## TLE3 – TLE family member 3, transcriptional corepressor in Gallus gallus

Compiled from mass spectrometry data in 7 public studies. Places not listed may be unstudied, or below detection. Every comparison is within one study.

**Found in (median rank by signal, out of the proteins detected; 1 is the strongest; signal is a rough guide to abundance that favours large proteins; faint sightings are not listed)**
• brain	rank 800 of 6300 (1 study)
• bursa of Fabricius (Gallus gallus with Reticuloendotheliosis virus)	rank 1000 of 5600 (1 study)
• midbrain	rank 1600 of 5800 (1 study)
• DT40 cells	rank 3000 of 6100 (1 study)
• chondrogenic micromass culture	rank 3900 of 5900 (1 study)

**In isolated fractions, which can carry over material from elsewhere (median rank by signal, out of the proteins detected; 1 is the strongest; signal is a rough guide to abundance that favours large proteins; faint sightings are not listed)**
• DT40 cells, chromatin	rank 1100 of 4200 (1 study)

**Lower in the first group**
• day 6 vs day 1 of chondrogenic culture [chondrogenic micromass cultures from chicken embryonic limb bud chondroprogenitor cells]: 1.6× (n=3)

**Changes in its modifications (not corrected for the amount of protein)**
• S250 phosphorylation (F1NDB6): 4 h incubation at 37.8 °C vs diapause [chicken embryos (blastoderm)]: 1.3× higher (n=3)
• S250+S255 phosphorylation (F1NDB6): 4 h incubation at 37.8 °C vs diapause [chicken embryos (blastoderm)]: 1.4× higher (n=3)